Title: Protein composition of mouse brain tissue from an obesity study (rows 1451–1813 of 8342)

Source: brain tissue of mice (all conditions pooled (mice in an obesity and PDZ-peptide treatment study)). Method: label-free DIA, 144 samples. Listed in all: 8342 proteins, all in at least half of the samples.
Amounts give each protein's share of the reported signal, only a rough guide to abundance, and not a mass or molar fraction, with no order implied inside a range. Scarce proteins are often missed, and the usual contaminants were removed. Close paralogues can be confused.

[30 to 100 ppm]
- Aamdc
- Abhd12
- Ablim2
- Abr
- Abracl
- Acaa1a
- Acan
- Acsl1
- Acsl3
- Actr10
- Actr1b
- Adap1
- Ado
- Adprh
- Adsl
- Adss1
- Agpat3
- Ahcyl1
- Aimp1
- Ak2
- Akap12
- Akr1b10
- Alad
- Aldh1b1
- Aldh3a2
- Aldh3b1
- Aldh4a1
- Anln
- Ap3s2
- Apeh
- Api5
- Aplp1
- App
- Arcn1
- Arf4
- Arhgef7
- Armc10
- Arpc5
- Asah1
- Asap1
- Asl
- Atp6ap1
- Atxn2l
- Bles03
- Bri3bp
- Bzw1
- Ca1
- Ca14
- Cacnb3
- Cacybp
- Calu
- Camk1d
- Camk4
- Caprin1
- Carhsp1
- Carmil2
- Cat
- Cbr3
- Ccdc127
- Ccdc177
- Cep170
- Chl1
- Cirbp
- Cit
- Clasp1
- Clint1
- Clip1
- Clpp
- Cntfr
- Comtd1
- Cops5
- Cops6
- Crk
- Cryab
- Cryl1
- Ctsb
- Cul2
- Cul5
- Cyb5a
- Cyb5r1
- Dcun1d4
- Dip2b
- Dlg3
- Dmac2l
- Dock3
- Dpp3
- Dtnb
- Dusp3
- Echdc1
- Edf1
- Eea1
- Efr3b
- Ehd4
- Eif3a
- Eif3b
- Eif3c
- Eif3d
- Eif3e
- Eif3f
- Eif3g
- Eif3l
- Eif4a3
- Eif4g1
- Eif4h
- Eipr1
- Elmo2
- Eloc
- Emd
- Eml2
- Endod1
- Enoph1
- Entpd2
- Epm2aip1
- Eps15
- Ergic1
- Exoc4
- Fahd2a
- Fam136a
- Fam50a
- Fam98b
- Fdps
- Fdxr
- Fgg
- Fmnl2
- Fn3krp
- Fnbp1
- Fsd1
- Ftl1
- Fubp3
- Fundc2
- Fxr1
- Fxyd7
- G3bp2
- Gaa
- Gabbr1
- Gart
- Gas7
- Gatd1
- Ggt7
- Gk
- Gmpr2
- Gnb4
- Gnb5
- Gng13
- Gpr37
- Gpr37l1
- Gpx4
- Grm3
- Gsr
- Gucy1b1
- Guk1
- Gulp1
- Hacd3
- Hcn2
- Hdlbp
- Hint2
- Hip1r
- Hmga1
- Hmox2
- Hnmt
- Hnrnph3
- Hsd17b8
- Hspg2
- Iars1
- Idi1
- Inpp5f
- Irgq
- Isoc1
- Ist1
- Itpa
- Itsn1
- Kbtbd11
- Kcnn3
- Kcnq2
- Kgd4
- Kpna3
- Lamp2
- Lcmt1
- Lin7b
- Llgl1
- Lrp1
- Lrpap1
- Lrrc47
- Lsm6
- Lynx1
- Lyrm4
- Lysmd2
- Map6d1
- Map7d2
- Mapre1
- Marcksl1
- Mark2
- Mark3
- Mcts1
- Metap2
- Mettl26
- Mgll
- Mien1
- Mlf2
- Mmut
- Mpi
- Mpp1
- Mpst
- Msra
- Mtcl1
- Mtdh
- Mtnd4
- Mtx1
- Mtx2
- Myh14
- Myo6
- Naca
- Nagk
- Nars1
- Nckipsd
- Ndufa11
- Ndufab1
- Ndufaf2
- Ndufaf4
- Ndufv3
- Nfs1
- Nfu1
- Ngef
- Nid1
- Nlgn2
- Nptx1
- Nrxn2
- Nrxn3
- Nucks1
- Oga
- Opa3
- Osbp
- Osbpl1a
- Padi2
- Paip1
- Pcdh1
- Pck2
- Pdcd10
- Pepd
- Pfas
- Pgls
- Pitpnm2
- Plaa
- Plcb4
- Plxna2
- Plxna4
- Ppm1h
- Ppp1r9b
- Ppp2cb
- Ppp2r5c
- Ppp2r5d
- Ppp6r2
- Prepl
- Prkag2
- Prkar1b
- Prmt1
- Prpf19
- Prrt3
- Prune1
- Prxl2b
- Psmc6
- Psmd14
- Psmd8
- Pspc1
- Ptbp2
- Ptges2
- Ptgr3
- Ptpn4
- Ptpn5
- Ptprd
- Puf60
- Qki
- Rab21
- Rab23
- Rab9a
- Rab9b
- Rabif
- Rabl6
- Rangap1
- Rap1b
- Rap2b
- Rapgef4
- Rasal1
- Rdh14
- Reep2
- Rgs7
- Rheb
- Rims1
- Rmdn3
- Rnf214
- Rnmt
- Rpl10
- Rpl14
- Rpl31
- Rpl34
- Rpl35
- Rpl36
- Rpn2
- Rps27l
- Ruvbl1
- S2bpcox16
- Scamp3
- Sdhc
- Sec22b
- Sec24c
- Sec61b
- Serpina1d
- Serpina3k
- Setd7
- Sf3b2
- Sgsm1
- Sgtb
- Sh3bgrl2
- Shisa4
- Slc1a4
- Slc25a23
- Slc27a4
- Slc38a3
- Slc44a2
- Slc6a1
- Slc6a8
- Smap2
- Snrnp200
- Sparcl1
- Sptbn4
- Src
- Srgap2
- Srgap3
- Srsf2
- Ssb
- Ssr1
- Stam
- Strn3
- Stxbp5
- Suclg2
- Syngap1
- Sypl1
- Syt12
- Tars1
- Tbc1d10b
- Tbc1d24
- Them4
- Thrap3
- Timm8b
- Tmco1
- Tmed9
- Tmem30a
- Tprg1l
- Traf3
- Tsc22d1
- Txndc17
- U2af2
- Uba2
- Uba3
- Ubl7
- Ubqln2
- Uso1
- Vps29
- Vps45
- Vps51
- Xpnpep1
- Xpo1
- Zc3h6